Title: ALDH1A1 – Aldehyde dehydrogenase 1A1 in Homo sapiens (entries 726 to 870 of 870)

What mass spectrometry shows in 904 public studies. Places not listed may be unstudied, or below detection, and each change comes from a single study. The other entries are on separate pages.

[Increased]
• 5 uM brequinar (7 days) vs DMSO — human PaTu-8902 pancreatic cancer cells — 2x (n=3)
• doxycycline-induced EWSR1-FLI1 knockdown vs untreated — human RD-ES Ewing sarcoma cells with doxycycline-inducible EWSR1-FLI1 shRNA — 3.4x (n=3)
• erythrocytes vs circulating reticulocytes — human erythrocytes isolated from peripheral blood vs human circulating reticulocytes isolated from peripheral blood — 2.3x (n=4)
• day 8 vs day 0 of neuronal induction, 2D culture — human ReNcell neural stem cells differentiated into neurons — 3.3x (n=2)
• day 18 vs day 0 of neuronal induction, 2D culture — human ReNcell neural stem cells differentiated into neurons — 6.2x (n=2)
• day 8 vs day 0 of neuronal induction, 3D culture — human ReNcell neural stem cells differentiated into neurons — 1.7x (n=2)
• day 18 vs day 0 of neuronal induction, 3D culture — human ReNcell neural stem cells differentiated into neurons — 5.4x (n=2)
• doxycycline-induced EWSR1-FLI1 knockdown vs untreated — human RH-1 Ewing sarcoma cells with doxycycline-inducible EWSR1-FLI1 shRNA — 2.8x (n=3)
• doxycycline-induced EWSR1-FLI1 knockdown vs untreated — human SK-ES-1 Ewing sarcoma cells with doxycycline-inducible EWSR1-FLI1 shRNA — 2.5x (n=3)
• primary ciliary dyskinesia vs cystic fibrosis before therapy — sputum of adults and adolescents — 1.9x (n=29)
• ELX/TEZ/IVA treatment vs baseline before treatment — sputum of people with cystic fibrosis — 1.5x (n=23)
• postoperative leakage vs no leakage, day 1 after surgery — postoperative abdominal drain fluid from patients after pancreatic surgery — 2.1x (n=14)
• doxycycline-induced EWSR1-FLI1 knockdown vs untreated — human TC-32 Ewing sarcoma cells with doxycycline-inducible EWSR1-FLI1 shRNA — 2.1x (n=3)
• semantic dementia vs non-demented controls — laser-microdissected grey matter of temporal cortex from human post-mortem brain — 3.2x (n=22)
• early-onset Alzheimer's disease vs age-matched cognitively unimpaired younger controls — post-mortem middle temporal lobe grey matter from human donors — 1.9x (n=11)
• oscillatory shear stress vs static — human umbilical vein endothelial cells (HUVEC) cultured under flow or static conditions — 1.7x (n=4)
• reconditioning with whole blood vs decellularized — tissue-engineered human veins — 1.4x (n=15)

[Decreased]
• 22Rv1 prostate cancer cells vs benign RWPE-1 cells, both in MEM — human 22Rv1 prostate cancer cells vs human RWPE-1 benign prostate epithelial cells — 4.1x (n=3)
• adrenocortical tumour vs normal adrenal tissue — adrenal gland tissue from children — 3.1x (n=32)
• Crohn's disease affected area vs control — ascending colon biopsies from pediatric patients — 1.5x (n=32)
• osteogenic induction for 14 days vs growth medium (day 0), mock control cells — human ASC/TERT1 adipose-derived mesenchymal stem cells carrying an empty vector — 4.6x (n=3)
• osteogenic induction for 14 days vs growth medium (day 0), control shRNA cells — human ASC/TERT1 adipose-derived mesenchymal stem cells carrying a control shRNA vector — 2.2x (n=3)
• bone marrow (immature) reticulocytes vs circulating reticulocytes — human bone marrow reticulocytes vs human circulating reticulocytes isolated from peripheral blood — 1.8x (n=4)
• 50 µM morphine (24 h) vs untreated — primary human brain microvascular endothelial cells grown in culture — 1.9x (n=3)
• 100 µM morphine (24 h) vs untreated — primary human brain microvascular endothelial cells grown in culture — 1.8x (n=3)
• triple-negative breast tumor vs matched adjacent non-tumor tissue — surgically resected breast tissue from patients with triple-negative breast cancer — 4.1x (n=9)
• SARS-CoV infection vs mock, both vehicle-treated — primary normal human bronchial epithelial cells (NHBE) grown in culture — 2.3x (n=6)
• 3D culture vs 2D culture — human C3A hepatocellular carcinoma cells — 1.7x (n=3)
• alpha variant SARS-CoV-2 (7 days) vs not infected — human Calu-3 lung adenocarcinoma cells — 1.4x (n=3)
• complicated lesion vs atheromatous plaque — human carotid artery tissue — quantified only in Atheroma (n=5)
• development group (neonates and infants) vs children and adults — brain microvessels isolated from post-mortem human cortex — 3.9x (n=10)
• 0.1% blood spike-in vs no blood — cerebrospinal fluid from human donors — 2.7x (n=4)
• colon tumour vs non-tumour mucosa — extracellular vesicles isolated from the interstitium of human colon tissue — 3.4x (n=10)
• primary colorectal cancer tumour vs normal colon tissue — formalin-fixed paraffin-embedded tissue from colorectal cancer patients — 3.5x (n=16)
• colorectal cancer tumor vs adjacent normal tissue — colon tissue from colorectal cancer patients — 2.9x (n=45)
• colorectal cancer vs adenoma — colorectal carcinoma tissue vs colorectal adenoma tissue — 1.8x (n=30)
• colorectal adenocarcinoma vs matched benign colonic mucosa — colorectal adenocarcinoma tissue of colorectal cancer patients vs colonic mucosa of colorectal cancer patients — 1.7x (n=15)
• neoplastic parenchyma vs histologically healthy acinar parenchyma — microdissected parenchymal regions of pancreas from pancreatic ductal adenocarcinoma patients — 2.7x (n=9)
• STIL vs FOXJ1-negative epithelium — laser-microdissected epithelial cells from human fallopian tube lesions and high-grade serous carcinoma — 1.8x (n=8)
• p53 signature vs FOXJ1-negative epithelium — laser-microdissected epithelial cells from human fallopian tube lesions and high-grade serous carcinoma — 2.3x (n=5)
• invasive carcinoma vs FOXJ1-negative epithelium — laser-microdissected epithelial cells from human fallopian tube lesions and high-grade serous carcinoma — 13x (n=6)
• chronic heat stress 39 °C for 1 day vs 37 °C, wild type — human HEK293T cells — 2.8x (n=3)
• chronic heat stress 39 °C for 4 days vs 37 °C, Hsp90α knockout — human HEK293T cells — 1.7x (n=3)
• serum-free substitute vs fetal bovine serum at seeding, 1 week culture — 3D spheroids of primary human hepatocytes — 1.6x (n=4)
• serum-free substitute vs fetal bovine serum at seeding, 2 weeks culture — 3D spheroids of primary human hepatocytes — 1.6x (n=4)
• HCMV infection (48 h) vs mock, in wild-type cells — human HFF-1 foreskin fibroblasts — 2.3x (n=4)
• HCMV infection (72 h) vs mock, in wild-type cells — human HFF-1 foreskin fibroblasts — 4.3x (n=4)
• HCMV infection (48 h) vs mock, in ZAP knockout cells — human HFF-1 foreskin fibroblasts — 1.6x (n=4)
• HCMV infection (72 h) vs mock, in ZAP knockout cells — human HFF-1 foreskin fibroblasts — 3x (n=4)
• 50 µM mitragynine (24 h) vs DMSO vehicle — human HT-29 colorectal adenocarcinoma cells — 1.8x (n=5)
• MERS-CoV infection (24 h) vs mock — human Huh7 hepatoma cells — 1.5x (n=3)
• day 2 vs day 0 of neuronal differentiation — H9 human embryonic stem cells differentiating into induced neurons by NGN2 induction — 1.7x (n=2)
• 1000 nM PTN vs untreated — human iPSC-derived microglia-like cells — 2x (n=4)
• day 4 of differentiation vs day 0 iPSCs — human Ff-I01 iPSCs differentiated into hepatocyte-like cells in 2D culture — 1.6x (n=2)
• day 7 of differentiation vs day 0 iPSCs — human Ff-I01 iPSCs differentiated into hepatocyte-like cells in 2D culture — 2.1x (n=3)
• imatinib-resistant ImR vs parental K562, both drug-free — human K562 chronic myeloid leukemia cells and their imatinib-resistant derivative ImR — 3.9x (n=4)
• differentiation day 3 (72 h) vs proliferating myoblasts (day -1) — immortalized human KM155C25 skeletal muscle satellite cells — 1.5x (n=3)
• differentiation day 4 (96 h) vs proliferating myoblasts (day -1) — immortalized human KM155C25 skeletal muscle satellite cells — 1.7x (n=3)
• hepatocellular carcinoma tumor vs adjacent non-tumor tissue — liver tissue from patients with hepatocellular carcinoma — 2.2x (n=124)
• lymphocyte-rich hepatocellular carcinoma vs adjacent normal tissue — formalin-fixed paraffin-embedded liver tissue from patients with hepatocellular carcinoma — 1.8x (n=13)
• hepatocellular carcinoma tumor vs adjacent non-tumorous liver — immune cell-depleted cell pellets (tumor, hepatocyte and stromal cells) from liver tissue of patients with hepatocellular carcinoma — 1.6x (n=29)
• severe alcohol-related hepatitis vs healthy liver — RIPA-soluble protein fraction of human liver tissue — 1.8x (n=11)
• severe alcohol-related hepatitis vs alcohol-related cirrhosis — RIPA-insoluble protein fraction of human liver tissue — 2.1x (n=11)
• LNCaP prostate cancer cells vs benign RWPE-1 cells, both in MEM — human LNCaP prostate cancer cells vs human RWPE-1 benign prostate epithelial cells — quantified only in RWPE-1 MEM (n=3)
• idiopathic pulmonary fibrosis vs control — lung tissue biopsies from adult patients — 1.6x (n=11)
• lung adenocarcinoma vs matched adjacent normal lung — surgically resected lung tissue from lung adenocarcinoma patients — 3.2x (n=22)
• lung tumor vs normal tumor-adjacent tissue — lung tissue of non-small cell lung cancer patients — 2x (n=25)
• CL1-5 cell line vs CL1-0 cell line — membrane proteins from human lung adenocarcinoma cell lines — quantified only in CL1-0 (n=3)
• doxycycline-induced expanded PABPN1 (Ala16) vs vehicle — cytosolic fraction of human MB135 myoblasts with inducible PABPN1 Ala16 — 1.8x (n=3)
• doxycycline-induced expanded PABPN1 (Ala16) vs vehicle — soluble nuclear fraction of human MB135 myoblasts with inducible PABPN1 Ala16 — 1.7x (n=3)
• formalin-fixed paraffin-embedded vs fresh frozen preservation — WHO grade I meningioma tumour tissue from patients — 1.6x (n=8)
• M1 polarization (LPS + IFN-gamma) vs M2 polarization (IL-4 + IL-13) — in vitro polarized macrophages derived from blood monocytes of healthy donors — 2.4x (n=3)
• IGF1 supplementation vs none, day 9 of differentiation — primary human myotubes differentiated in culture from skeletal muscle myoblasts in serum-free medium — 1.6x (n=4)
• IGF1 supplementation vs none, day 10 of differentiation — primary human myotubes differentiated in culture from skeletal muscle myoblasts in serum-free medium — 1.6x (n=4)
• ONECUT2 induction with doxycycline vs uninduced — human NCI-H510 small cell lung cancer cells with doxycycline-inducible ONECUT2 — 3.5x (n=4)
• pancreatoblastoma vs normal — formalin-fixed paraffin-embedded pancreas tissue from people — 4.3x (n=9)
• pancreatic ductal adenocarcinoma vs normal — formalin-fixed paraffin-embedded pancreas tissue from people — 6.3x (n=9)
• PC3 prostate cancer cells vs benign RWPE-1 cells, both in MEM — human PC3 prostate cancer cells vs human RWPE-1 benign prostate epithelial cells — quantified only in RWPE-1 MEM (n=3)
• castration-resistant LNCaP-AI vs hormone-naive LNCaP tumours — orthotopic tumours from human LNCaP prostate cancer cells grown in the prostate of male nude mice — 2.8x (n=3)
• castration-resistant VCaP-CR vs hormone-naive VCaP tumours — orthotopic tumours from human VCaP prostate cancer cells grown in the prostate of male nude mice — 8.3x (n=3)
• Parkinson's disease vs control — postmortem putamen of human donors — 2.1x (n=6)
• blood frozen at -80 °C for 21 days vs fresh, ghosts — hemoglobin-depleted erythrocyte ghosts from human donor blood — 58x (n=3)
• blood frozen at -80 °C for 21 days vs fresh, extruded vesicles — erythrocyte membrane vesicles extruded from ghosts of human donor erythrocytes — 150x (n=3)
• HFrEF without right ventricular dysfunction vs non-failing donor hearts — right ventricular myocardium of human hearts — 1.5x (n=10)
• psoriatic lesional skin vs healthy skin — skin biopsies of human volunteers and psoriasis patients — 1.9x (n=5)
• lesional vs normally looking skin of psoriasis patients — skin biopsies of human volunteers and psoriasis patients — 1.8x (n=5)
• 7 days after wounding vs 1 day after wounding — full-thickness skin biopsies from leg wounds of healthy older adults — 1.4x (n=14)
• PRDX6 knockout vs wild type — human SNU475 hepatocarcinoma cells — 18x (n=4)
• Sjögren's syndrome dry eye vs healthy subjects — tear fluid collected on Schirmer strips from human adults — 2x (n=6)
• laminar vs oscillatory shear stress — human umbilical vein endothelial cells (HUVEC) cultured under flow or static conditions — 1.7x (n=4)
• CKD stage 5 vs healthy controls — urine of adult people — 6.2x (n=6)
• CKD stage 5 vs CKD stage 1 — urine of adult people — 6.4x (n=9)
• fibroid vs myometrium — uterine fibroid tissue from women undergoing surgery vs uterine myometrium tissue from women undergoing surgery for uterine fibroids — 1.6x (n=39)

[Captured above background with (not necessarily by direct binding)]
• STA-181 probe vs DMSO — avidin pull-downs of clicked proteomes from human A549 cells — 2.3x (n=4)
• HA-SARS-CoV-2 ORF3 pull-down vs control pull-down — anti-HA pull-downs from human A549 cells expressing HA-tagged viral proteins — 3.2x (n=4)
• HA-SARS-CoV ORF3b pull-down vs control pull-down — anti-HA pull-downs from human A549 cells expressing HA-tagged viral proteins — 2.2x (n=4)
• HA-SARS-CoV-2 NSP9 pull-down vs control pull-down — anti-HA pull-downs from human A549 cells expressing HA-tagged viral proteins — 3.1x (n=4)
• alk-IAA vs DMSO vehicle — neutravidin pull-downs of clicked probe-labeled proteins from human epithelial cancer cells — 2.2x (n=4)
• HA-tagged VCP pull-down vs empty-vector control pull-down, mock-infected — anti-HA pull-downs from human Huh7.5 hepatoma cells — 7.6x (n=5)
• probe-labelled vs no-probe control, in normal tumor-adjacent tissue — normal tumor-adjacent lung tissue of non-small cell lung cancer patients — 2.5x (n=10)
• probe-labelled vs no-probe control, in tumor tissue — lung tumor tissue of non-small cell lung cancer patients — 2.3x (n=10)
• STA-181 probe vs DMSO — avidin pull-downs of clicked proteomes from human MDA-MB-468 breast cancer cells — 2.5x (n=4)

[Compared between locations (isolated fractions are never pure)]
• embryonal carcinoma cells vs foreskin fibroblasts — Homo sapiens — 200x lower (n=3)
• late vs early endosomes, infected without amphotericin B — Homo sapiens A549 cells — 1.6x higher (n=3)
• primary adipocytes vs stromal vascular fraction — Homo sapiens — 2x higher (n=7)
• anion exchange late peak vs early peak — guanidine-HCl extracts of thoracic aortic aneurysm tissue from patients — 1.7x higher (n=3)
• EV-rich SEC fraction vs bulk protein SEC fraction — Homo sapiens ascites — 6.4x higher (n=12)
• density fraction 4 (endo-lysosomal-enriched EVs) vs fraction 1 (plasma membrane-enriched EVs) — extracellular vesicles isolated by density gradient from postmortem brain tissue of individuals with Alzheimer's disease — 1.7x lower (n=8)
• immune-enriched vs tumor-enriched cellular neighborhood — archival FFPE triple-negative breast cancer tissue, laser-microdissected cellular neighborhoods — 6.5x higher (n=4)
• CAF secretome vs colorectal cancer cell secretome — Homo sapiens culture medium — 1.8x higher (n=9)
• isolated cerebral vessels vs bulk cortical tissue — cortical brain tissue of healthy adult humans — 4.1x lower (n=4)
• cultured fibroblasts vs cultured keratinocytes — Homo sapiens — quantified only in keratinocytes (n=5)
• exomeres vs extracellular vesicle pellet, 2D culture — conditioned medium of human DiFi colorectal cancer cells — 2.9x higher (n=3)
• heavy EVs vs small EVs — conditioned medium of human DiFi colorectal cancer cells grown in a 3D hollow-fiber bioreactor — 8.6x lower (n=4)
• non-vesicular fraction vs small EVs — conditioned medium of human DiFi colorectal cancer cells grown in a 3D hollow-fiber bioreactor — quantified only in Small EVs (n=4)
• embryonic stem cells vs foreskin fibroblasts — Homo sapiens — quantified only in Fibroblasts (n=3)
• fibroblasts vs iPSCs — Homo sapiens — 14x higher (n=3)
• foreskin fibroblasts vs H9 embryonic stem cells — Homo sapiens — 6.5x higher (n=3)
• foreskin fibroblasts vs HS980 embryonic stem cells — Homo sapiens — 7.2x higher (n=3)
• nuclear vs cytoplasmic fraction, mock-infected — Homo sapiens foreskin fibroblasts — 15x lower (n=3)
• tumor cell regions vs cancer-associated fibroblast regions — Homo sapiens — 3.1x higher (n=3)
• immortalized HCMEC/D3 cells vs primary HBMVEC — Homo sapiens — 67x lower (n=3)
• hepatic stellate cells vs hepatocytes — Homo sapiens — 27x lower (n=3)
• HepG2 cells vs PH5CH hepatocytes — Homo sapiens — 63x higher (n=3)
• HLE cells vs PH5CH hepatocytes — Homo sapiens — 66x higher (n=3)
• HT-29 cells vs iPSCs — Homo sapiens — 24x higher (n=3)
• Huh-7 Lunet hepatoma cells vs HEK293 cells — Homo sapiens — 1800x higher (n=4)
• liver sinusoidal endothelial cells vs hepatocytes — Homo sapiens — 8.5x lower (n=3)
• monocytes vs CD8+ T cells — Homo sapiens — quantified only in Monocytes (n=4)
• hSYN1::dTomato+ neurons vs SOX2::EGFP+ progenitors at day 120 — Homo sapiens — 2.7x higher (n=3)
• red blood cells vs dermal interstitial fluid — Homo sapiens — 10x higher (n=5)
• type II vs type I fibers, before training — Homo sapiens skeletal muscle — 1.6x lower (n=12)
• type II vs type I fibers, before training — Homo sapiens skeletal muscle — 2x lower (n=12)
• subacromial bursa vs supraspinatus tendon — Homo sapiens — 2.3x higher (n=7)
• extracellular vesicles vs whole cell lysate — Homo sapiens trophectoderm stem cells — 1.7x higher (n=6)
• type 2 vs type 1 fibres, before training — Homo sapiens — 1.9x lower (n=4)
• visceral vs subcutaneous adipose tissue — Homo sapiens — 2x higher (n=32)
• whole adipose tissue vs stromal vascular fraction — Homo sapiens — 2.8x higher (n=7)

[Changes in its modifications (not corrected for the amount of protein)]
• K412 ubiquitination (GlyGly-Lys) (P00352): SARS-CoV-2 infection (24 h) vs mock — human A549-ACE2 cells — quantified only in SARS-CoV-2 24 h (n=4)
• S4 phosphorylation (P00352): 10% serum (10 min) vs untreated — human MIA PaCa-2 cells — 230x higher (n=4)
• T337 phosphorylation (P00352): SCF (8 min) vs untreated — human skin-derived mast cells cultured from skin — 28x higher (n=3)
• T337 phosphorylation (P00352): SCF (30 min) vs untreated — human skin-derived mast cells cultured from skin — 48x higher (n=3)
• T337 phosphorylation (P00352): SCF (8 min) vs untreated — human skin-derived mast cells cultured from foreskin tissue — 28x higher (n=3)
• T337 phosphorylation (P00352): SCF (30 min) vs untreated — human skin-derived mast cells cultured from foreskin tissue — 48x higher (n=3)
• Y481 phosphorylation (P00352): pancreatic tumor vs non-tumor tissue — human pancreatic tissue — 3.7x lower (n=15)